## Escherichia coli N-acetyl-D-glucosamine kinase (nagK)

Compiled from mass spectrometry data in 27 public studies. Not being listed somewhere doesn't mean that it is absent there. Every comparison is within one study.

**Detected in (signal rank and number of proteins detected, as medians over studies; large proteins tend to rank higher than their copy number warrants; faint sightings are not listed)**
biofilm | #820 of 2400 (1 study)
cultured cells (Escherichia coli with Escherichia phage hildybeyeler) | #1200 of 2400 (1 study)
cultured cells | #1400 of 2200 (20 studies, middle half 1200 to 1600)
cultured cells (Escherichia coli with Escherichia virus T7) | #1800 of 2700 (1 study)

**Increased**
Escherichia coli K-12 MG1655 cells grown in Gutnick minimal medium and nitrogen-starved for 24 h; hfq deletion vs wild type: 1.4× (n=3)
Escherichia coli K-12 MG1655 cultures; 5x rnpA49 amplification vs rnpA49 parent, both at 40 C: 1.6× (n=2)

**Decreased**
Escherichia coli K-12 cells; editing-deficient IleRS vs wild-type IleRS, both with clpB deletion and norvaline added: 1.6× (n=4)
Escherichia coli K-12 cells; norvaline added vs no addition, editing-deficient IleRS with clpB deletion: 1.5× (n=4)
Escherichia coli K-12 cells growing in LB; 90 min outgrowth vs stationary phase (0 min): 3× (n=2)
Escherichia coli K-12 MG1655 cells grown in Gutnick minimal medium and nitrogen-starved for 24 h; sdsR deletion vs wild type: 1.5× (n=3)
Escherichia coli BW25113 cells grown in M9 minimal medium; glucose plus casamino acids vs glucose only, argR deletion: 1.6× (n=3)